== aco-2 – Probable aconitate hydratase, mitochondrial, Caenorhabditis elegans ==

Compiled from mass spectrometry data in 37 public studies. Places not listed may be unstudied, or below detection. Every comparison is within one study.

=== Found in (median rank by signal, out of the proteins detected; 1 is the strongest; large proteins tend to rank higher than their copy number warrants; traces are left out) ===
• dauer larva; no. 8 of 3100 (1 study)
• larva; no. 36 of 3300 (1 study)
• whole animal; no. 65 of 4700 (4 studies, 24 to 91)
• whole organism; no. 79 of 3800 (7 studies, 58 to 150)
• gravid adult; no. 88 of 3400 (1 study)
• whole body; no. 130 of 4700 (11 studies, middle half 85 to 150)
• L4 larva; no. 120 of 3800 (2 studies, 96 to 140)
• whole body (Caenorhabditis elegans with Salmonella enterica); no. 45 of 320 (1 study)
• young adult; no. 150 of 3000 (4 studies, 64 to 150)
• whole worm; no. 130 of 1400 (1 study)
• gonad; no. 180 of 2500 (1 study)
• intestine; no. 180 of 2100 (1 study)
• embryo; no. 190 of 1900 (1 study)
• adult worm; no. 210 of 2100 (1 study)
• germline; no. 170 of 720 (1 study)

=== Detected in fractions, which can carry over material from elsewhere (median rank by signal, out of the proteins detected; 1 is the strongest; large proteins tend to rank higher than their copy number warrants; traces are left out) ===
• whole-animal lysate, insoluble fraction; no. 8 of 2700 (1 study)
• whole-animal lysate, soluble fraction; no. 22 of 4000 (1 study)
• whole animal, insoluble fraction; no. 51 of 3900 (1 study)
• larva, soluble fraction; no. 44 of 790 (1 study)
• whole animal, polysomes; no. 160 of 2900 (1 study)
• L4 larva, mitochondria; no. 410 of 5900 (1 study)

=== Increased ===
• whole day 5 adult Caenorhabditis elegans worms; rpn-6 RNAi vs empty vector RNAi: 1.5× (n=3)

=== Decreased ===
• insoluble protein aggregates from Caenorhabditis elegans; day 6 vs day 0, wild type: 2.1× (n=3)
• whole day-5 adult Caenorhabditis elegans (smg-1 background strain PD8120) grown at 25°C; D76N β2-microglobulin expression vs control strain: 3.4× (n=3)

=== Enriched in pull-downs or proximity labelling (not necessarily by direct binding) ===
• biotinylated DNA pull-downs from nuclear-enriched extracts of gravid adult Caenorhabditis elegans; telomeric DNA (TTAGGC)n pull-down vs control DNA (AGGTCA)n pull-down: 3× (n=8, technical repeats)

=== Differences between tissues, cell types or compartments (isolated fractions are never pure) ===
• Caenorhabditis elegans; gonad vs intestine: 1.8× lower (n=3)